## Chlorocebus sabaeus BRIX1 Biogenesis of ribosomes BRX1

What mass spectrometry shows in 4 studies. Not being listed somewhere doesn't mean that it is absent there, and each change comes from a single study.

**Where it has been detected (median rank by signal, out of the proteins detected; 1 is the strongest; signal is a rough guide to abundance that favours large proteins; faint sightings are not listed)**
Vero E6 cells [#480 of 5100 (2 studies, 300 to 670)]
Vero E6 cells (Chlorocebus sabaeus with Severe acute respiratory syndrome coronavirus 2) [#670 of 4400 (3 studies, 290 to 2100)]
COS-7 cells [#2100 of 7900 (1 study)]